PA4636 – Phospholipid/glycerol acyltransferase domain-containing protein in Pseudomonas aeruginosa

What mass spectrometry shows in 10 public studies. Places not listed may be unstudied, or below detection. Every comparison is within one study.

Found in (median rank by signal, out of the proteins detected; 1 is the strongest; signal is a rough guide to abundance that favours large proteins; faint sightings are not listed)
* cultured cells (Pseudomonas aeruginosa with Pseudomonas phage WCHPA-P1) — no. 510 of 3400 (1 study)
* cultured cells (Pseudomonas aeruginosa with Pseudomonas phage phiKZ) — no. 590 of 3000 (2 studies, 330 to 840)
* cultured cells — no. 1100 of 3100 (8 studies, middle half 980 to 1200)
* intracellular in epithelial cells (Pseudomonas aeruginosa with Homo sapiens) — no. 1800 of 4200 (1 study)

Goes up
* Pseudomonas aeruginosa cultured in LB medium to early stationary phase; oxaborole-resistant mutant 11 vs wild type: 1.5-fold (n=4)